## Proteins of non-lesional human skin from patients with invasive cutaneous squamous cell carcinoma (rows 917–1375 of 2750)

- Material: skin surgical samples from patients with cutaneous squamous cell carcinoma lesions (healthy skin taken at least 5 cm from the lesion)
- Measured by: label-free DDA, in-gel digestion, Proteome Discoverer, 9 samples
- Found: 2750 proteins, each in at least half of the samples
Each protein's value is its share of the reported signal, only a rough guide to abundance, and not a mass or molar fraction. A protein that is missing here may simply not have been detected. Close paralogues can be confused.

917. SNRPA | 58 ppm
918. PCK2 | 58 ppm
919. GFUS | 58 ppm
920. UBXN4 | 57 ppm
921. GART | 57 ppm
922. IDH3A | 57 ppm
923. POR | 57 ppm
924. OLA1 | 57 ppm
925. GNAS | 57 ppm
926. VWF | 57 ppm
927. MGST3 | 56 ppm
928. SUCLA2 | 56 ppm
929. RHOT2 | 56 ppm
930. DYNLL1 | 56 ppm
931. RPS26 | 55 ppm
932. TUBB6 | 55 ppm
933. CTSH | 55 ppm
934. DEFA1 | 55 ppm
935. KRT71 | 55 ppm
936. HNRNPF | 55 ppm
937. IGLV1-51 | 54 ppm
938. OXCT1 | 54 ppm
939. CNN1 | 54 ppm
940. MYDGF | 54 ppm
941. SKP1 | 54 ppm
942. PKN2 | 54 ppm
943. PSMB5 | 54 ppm
944. CORO1B | 54 ppm
945. MAT2A | 53 ppm
946. DDT | 53 ppm
947. PSMB3 | 53 ppm
948. LETM1 | 53 ppm
949. ERP44 | 53 ppm
950. ARF1 | 53 ppm
951. MARS1 | 52 ppm
952. HPRT1 | 52 ppm
953. SLC25A24 | 52 ppm
954. AFM | 52 ppm
955. GLTP | 52 ppm
956. CD81 | 52 ppm
957. LONP1 | 52 ppm
958. BDH2 | 52 ppm
959. AARS1 | 52 ppm
960. PCMT1 | 52 ppm
961. YARS1 | 52 ppm
962. MOGS | 51 ppm
963. NCKAP1 | 51 ppm
964. IMPA2 | 51 ppm
965. TWF1 | 51 ppm
966. RAB18 | 51 ppm
967. SPCS2 | 51 ppm
968. ELAVL1 | 51 ppm
969. VPS29 | 51 ppm
970. XPNPEP1 | 51 ppm
971. CD36 | 51 ppm
972. AK1 | 51 ppm
973. TPM1 | 50 ppm
974. PAFAH1B2 | 50 ppm
975. DDX6 | 50 ppm
976. IGKV4-1 | 50 ppm
977. SDHB | 50 ppm
978. NUDT5 | 50 ppm
979. PRKAR1A | 50 ppm
980. ARRB1 | 50 ppm
981. CD163 | 50 ppm
982. NANS | 49 ppm
983. CAB39 | 49 ppm
984. STRAP | 49 ppm
985. ITGA6 | 49 ppm
986. NOP58 | 49 ppm
987. GPX1 | 49 ppm
988. ALAD | 49 ppm
989. AKR1B10 | 49 ppm
990. SRSF2 | 48 ppm
991. TST | 48 ppm
992. PPP3CA | 48 ppm
993. PSPC1 | 48 ppm
994. AP2B1 | 48 ppm
995. HNRNPH1 | 48 ppm
996. LAMC1 | 48 ppm
997. PUF60 | 48 ppm
998. CRAT | 48 ppm
999. SNX6 | 48 ppm
1000. IFI16 | 48 ppm
1001. LANCL1 | 48 ppm
1002. HSPA2 | 48 ppm
1003. TARS1 | 48 ppm
1004. ANP32A | 48 ppm
1005. GSR | 48 ppm
1006. PSMD8 | 47 ppm
1007. IGHV3-7 | 47 ppm
1008. AKR7A2 | 47 ppm
1009. RANGAP1 | 47 ppm
1010. VAPA | 47 ppm
1011. NIBAN1 | 47 ppm
1012. JCHAIN | 47 ppm
1013. ACAA1 | 47 ppm
1014. PURA | 47 ppm
1015. SPTB | 47 ppm
1016. GNAI3 | 47 ppm
1017. PRMT1 | 47 ppm
1018. OSBPL1A | 46 ppm
1019. SYNE2 | 46 ppm
1020. AGL | 46 ppm
1021. AGPAT3 | 46 ppm
1022. GET3 | 46 ppm
1023. HINT2 | 46 ppm
1024. UGDH | 46 ppm
1025. HSPE1 | 46 ppm
1026. HTRA1 | 46 ppm
1027. ACTR1A | 46 ppm
1028. LPCAT3 | 46 ppm
1029. GJA1 | 46 ppm
1030. CAPNS1 | 46 ppm
1031. NBAS | 46 ppm
1032. STT3B | 45 ppm
1033. NDUFA9 | 45 ppm
1034. PSMA2 | 45 ppm
1035. TKFC | 45 ppm
1036. VPS26A | 45 ppm
1037. SPTA1 | 45 ppm
1038. ITGB4 | 45 ppm
1039. FKBP4 | 45 ppm
1040. NPC2 | 45 ppm
1041. RPL24 | 45 ppm
1042. OXSR1 | 45 ppm
1043. KRT75 | 45 ppm
1044. PSMB7 | 45 ppm
1045. SRP68 | 45 ppm
1046. SEC11A | 44 ppm
1047. RTRAF | 44 ppm
1048. HLA-DRA | 44 ppm
1049. RPL28 | 44 ppm
1050. TBCA | 44 ppm
1051. EIF3M | 44 ppm
1052. IGHV4-34 | 44 ppm
1053. RCC2 | 44 ppm
1054. CLIC4 | 44 ppm
1055. S100A2 | 44 ppm
1056. SPCS3 | 44 ppm
1057. SYPL1 | 43 ppm
1058. SLC25A12 | 43 ppm
1059. PIP | 43 ppm
1060. RRAS | 43 ppm
1061. PRMT5 | 43 ppm
1062. NHERF1 | 43 ppm
1063. S100A11 | 43 ppm
1064. HDAC1 | 43 ppm
1065. MRC1 | 43 ppm
1066. SCRN2 | 43 ppm
1067. PSMB8 | 42 ppm
1068. IGHV3OR16-12 | 42 ppm
1069. COPS6 | 42 ppm
1070. FMOD | 42 ppm
1071. DYNC1I2 | 42 ppm
1072. PSMB9 | 42 ppm
1073. RAB1A | 42 ppm
1074. IPO5 | 42 ppm
1075. DPP4 | 42 ppm
1076. ACOT9 | 42 ppm
1077. PSMD14 | 42 ppm
1078. AP3B1 | 42 ppm
1079. PC | 41 ppm
1080. MCAM | 41 ppm
1081. RAB5C | 41 ppm
1082. PLIN5 | 41 ppm
1083. ILK | 41 ppm
1084. ITGB2 | 41 ppm
1085. REEP5 | 41 ppm
1086. MLEC | 41 ppm
1087. EBP | 41 ppm
1088. AQP5 | 41 ppm
1089. ADK | 41 ppm
1090. OLFML1 | 41 ppm
1091. GPD2 | 41 ppm
1092. PREP | 41 ppm
1093. DMKN | 41 ppm
1094. SRSF3 | 41 ppm
1095. ABCE1 | 41 ppm
1096. HNRNPDL | 40 ppm
1097. BUB3 | 40 ppm
1098. DDX21 | 40 ppm
1099. PTPRC | 40 ppm
1100. CCDC47 | 40 ppm
1101. DNPEP | 40 ppm
1102. OPA1 | 40 ppm
1103. IGLV3-21 | 40 ppm
1104. C1S | 40 ppm
1105. FAM83H | 40 ppm
1106. DIS3 | 40 ppm
1107. BSG | 40 ppm
1108. NDUFA13 | 39 ppm
1109. LARS1 | 39 ppm
1110. CLIP1 | 39 ppm
1111. IARS2 | 39 ppm
1112. PSAT1 | 39 ppm
1113. NIPSNAP2 | 39 ppm
1114. EIF3D | 39 ppm
1115. FAM162A | 39 ppm
1116. PSMD4 | 39 ppm
1117. RSL1D1 | 39 ppm
1118. ERH | 39 ppm
1119. PAFAH1B3 | 39 ppm
1120. EFTUD2 | 39 ppm
1121. CD47 | 39 ppm
1122. PSMD7 | 38 ppm
1123. DBNL | 38 ppm
1124. RPRD1B | 38 ppm
1125. DYNC1LI1 | 38 ppm
1126. GNPDA1 | 38 ppm
1127. PGM5 | 38 ppm
1128. PLP2 | 38 ppm
1129. SNX2 | 38 ppm
1130. VWA5A | 38 ppm
1131. ISOC1 | 38 ppm
1132. KHDRBS1 | 38 ppm
1133. RANBP1 | 38 ppm
1134. HEXA | 38 ppm
1135. SRPRB | 38 ppm
1136. ARPC5L | 38 ppm
1137. MAPRE1 | 38 ppm
1138. ADPRS | 38 ppm
1139. SRSF7 | 37 ppm
1140. SUN2 | 37 ppm
1141. TGM1 | 37 ppm
1142. SEPHS1 | 37 ppm
1143. SERPINB9 | 37 ppm
1144. UBR4 | 37 ppm
1145. YBX1 | 37 ppm
1146. CNP | 37 ppm
1147. CPPED1 | 37 ppm
1148. EIF2S2 | 37 ppm
1149. GGT5 | 37 ppm
1150. HNRNPH3 | 37 ppm
1151. SH3BGRL3 | 37 ppm
1152. DAD1 | 37 ppm
1153. DNM2 | 37 ppm
1154. IGKV1-5 | 36 ppm
1155. COMT | 36 ppm
1156. MAOB | 36 ppm
1157. TWF2 | 36 ppm
1158. CTSZ | 36 ppm
1159. FLII | 36 ppm
1160. ABCD3 | 36 ppm
1161. APPL1 | 36 ppm
1162. HSPH1 | 36 ppm
1163. TMX1 | 36 ppm
1164. ACP1 | 36 ppm
1165. ACAT1 | 36 ppm
1166. EGFR | 36 ppm
1167. RALA | 36 ppm
1168. MYO18A | 36 ppm
1169. CFD | 36 ppm
1170. TOMM70 | 36 ppm
1171. PODN | 36 ppm
1172. ENO2 | 36 ppm
1173. CTSV | 36 ppm
1174. DIAPH1 | 36 ppm
1175. SERPINA12 | 36 ppm
1176. SEPTIN10 | 36 ppm
1177. FBP1 | 35 ppm
1178. CAD | 35 ppm
1179. SLC2A1 | 35 ppm
1180. COL15A1 | 35 ppm
1181. IGKV2D-24 | 35 ppm
1182. CALD1 | 35 ppm
1183. UCHL5 | 35 ppm
1184. NAP1L1 | 35 ppm
1185. TPD52L2 | 35 ppm
1186. PFKM | 35 ppm
1187. ADSL | 35 ppm
1188. CIRBP | 35 ppm
1189. ANP32E | 35 ppm
1190. IGHV3-74 | 35 ppm
1191. ERMP1 | 35 ppm
1192. TAPBP | 35 ppm
1193. IL37 | 35 ppm
1194. ERO1A | 35 ppm
1195. PTPN6 | 34 ppm
1196. FDXR | 34 ppm
1197. MAL2 | 34 ppm
1198. MAOA | 34 ppm
1199. SACM1L | 34 ppm
1200. C8A | 34 ppm
1201. MAP1B | 34 ppm
1202. GBE1 | 34 ppm
1203. GGH | 34 ppm
1204. TNS1 | 34 ppm
1205. H6PD | 34 ppm
1206. OCIAD1 | 34 ppm
1207. CKAP5 | 33 ppm
1208. TOM1 | 33 ppm
1209. NID2 | 33 ppm
1210. GTF2I | 33 ppm
1211. TOMM22 | 33 ppm
1212. TFRC | 33 ppm
1213. CPVL | 33 ppm
1214. DCD | 33 ppm
1215. SKIC3 | 33 ppm
1216. PEA15 | 33 ppm
1217. UNC45A | 33 ppm
1218. IST1 | 33 ppm
1219. GPD1L | 33 ppm
1220. MAGT1 | 33 ppm
1221. PALLD | 33 ppm
1222. ASAH1 | 33 ppm
1223. SCFD1 | 32 ppm
1224. U2AF2 | 32 ppm
1225. AOX1 | 32 ppm
1226. TAX1BP3 | 32 ppm
1227. ERLIN2 | 32 ppm
1228. CBR3 | 32 ppm
1229. CTTN | 32 ppm
1230. PMVK | 32 ppm
1231. DEK | 32 ppm
1232. RPS15A | 31 ppm
1233. ITGAV | 31 ppm
1234. DKC1 | 31 ppm
1235. PPP2R2A | 31 ppm
1236. DDX19B | 31 ppm
1237. NAXE | 31 ppm
1238. PDLIM5 | 31 ppm
1239. TFG | 31 ppm
1240. UFL1 | 31 ppm
1241. GBP1 | 31 ppm
1242. CES1 | 31 ppm
1243. PM20D1 | 31 ppm
1244. MCM7 | 31 ppm
1245. GDPD3 | 31 ppm
1246. TNPO1 | 31 ppm
1247. MCM6 | 31 ppm
1248. ADD3 | 31 ppm
1249. HSPA4L | 31 ppm
1250. LSS | 31 ppm
1251. CD74 | 31 ppm
1252. HM13 | 31 ppm
1253. ARF6 | 31 ppm
1254. MTPN | 30 ppm
1255. RECQL | 30 ppm
1256. RAB25 | 30 ppm
1257. SRM | 30 ppm
1258. IGHA2 | 30 ppm
1259. RAB1B | 30 ppm
1260. LSM3 | 30 ppm
1261. LCN1 | 30 ppm
1262. MFGE8 | 30 ppm
1263. MAPK3 | 30 ppm
1264. IPO7 | 30 ppm
1265. SMC3 | 30 ppm
1266. NME1 | 30 ppm
1267. RPS21 | 30 ppm
1268. GAA | 30 ppm
1269. SF3A3 | 29 ppm
1270. KRT27 | 29 ppm
1271. NCSTN | 29 ppm
1272. SRRT | 29 ppm
1273. UBE2I | 29 ppm
1274. VPS4B | 29 ppm
1275. ME2 | 29 ppm
1276. EIF3G | 29 ppm
1277. ANK1 | 29 ppm
1278. CNN2 | 29 ppm
1279. ESRP1 | 29 ppm
1280. CAVIN3 | 29 ppm
1281. CYBRD1 | 29 ppm
1282. TPM2 | 29 ppm
1283. PCNA | 29 ppm
1284. ATP2B4 | 29 ppm
1285. HIBADH | 29 ppm
1286. RPS6KA3 | 29 ppm
1287. CARS1 | 28 ppm
1288. HNMT | 28 ppm
1289. GMPS | 28 ppm
1290. FUCA1 | 28 ppm
1291. RCN1 | 28 ppm
1292. MYO1B | 28 ppm
1293. RPL32 | 28 ppm
1294. CYBA | 28 ppm
1295. HNRNPUL1 | 28 ppm
1296. CYP51A1 | 28 ppm
1297. ATP6V1H | 28 ppm
1298. HLA-DRB1 | 28 ppm
1299. IGHV3-43D | 28 ppm
1300. KRT13 | 28 ppm
1301. RAP1GDS1 | 28 ppm
1302. PLCD1 | 28 ppm
1303. BCAT2 | 28 ppm
1304. ATP6V1D | 28 ppm
1305. SRI | 28 ppm
1306. NIT2 | 28 ppm
1307. PTGR1 | 28 ppm
1308. ACADSB | 28 ppm
1309. SUGT1 | 28 ppm
1310. CPM | 28 ppm
1311. MVD | 28 ppm
1312. AACS | 28 ppm
1313. AEBP1 | 28 ppm
1314. SNX1 | 27 ppm
1315. NCF4 | 27 ppm
1316. LASP1 | 27 ppm
1317. TAP1 | 27 ppm
1318. CTSA | 27 ppm
1319. ARL1 | 27 ppm
1320. GBA | 27 ppm
1321. GIMAP4 | 27 ppm
1322. TRIM25 | 27 ppm
1323. EIF4H | 27 ppm
1324. EMILIN1 | 27 ppm
1325. GALK1 | 27 ppm
1326. IGLV1-47 | 27 ppm
1327. LAMB1 | 27 ppm
1328. DSC2 | 27 ppm
1329. MOB1B | 27 ppm
1330. PDCD6 | 27 ppm
1331. DIABLO | 27 ppm
1332. ETFDH | 27 ppm
1333. TPP2 | 27 ppm
1334. EIF3F | 26 ppm
1335. NDUFA8 | 26 ppm
1336. COPS5 | 26 ppm
1337. PICALM | 26 ppm
1338. LRBA | 26 ppm
1339. DNAJB1 | 26 ppm
1340. CRABP1 | 26 ppm
1341. DNAJB11 | 26 ppm
1342. HK2 | 26 ppm
1343. SLC25A4 | 26 ppm
1344. GPX4 | 26 ppm
1345. RPS24 | 26 ppm
1346. RDX | 26 ppm
1347. TMEM205 | 26 ppm
1348. UNC13D | 26 ppm
1349. PSME3 | 26 ppm
1350. EXOSC6 | 26 ppm
1351. UBA2 | 26 ppm
1352. AIMP1 | 26 ppm
1353. RBBP4 | 26 ppm
1354. HMGCL | 26 ppm
1355. MPDU1 | 26 ppm
1356. SEC23A | 26 ppm
1357. SF3A1 | 26 ppm
1358. PON1 | 26 ppm
1359. BANF1 | 25 ppm
1360. PSAP | 25 ppm
1361. FAH | 25 ppm
1362. C1QB | 25 ppm
1363. C7 | 25 ppm
1364. GUSB | 25 ppm
1365. UCHL3 | 25 ppm
1366. CPNE1 | 25 ppm
1367. F11R | 25 ppm
1368. NUDC | 25 ppm
1369. NDUFB4 | 25 ppm
1370. YKT6 | 25 ppm
1371. ZYX | 25 ppm
1372. EPHX2 | 25 ppm
1373. CNOT1 | 25 ppm
1374. DDX39B | 25 ppm
1375. PPP1R7 | 25 ppm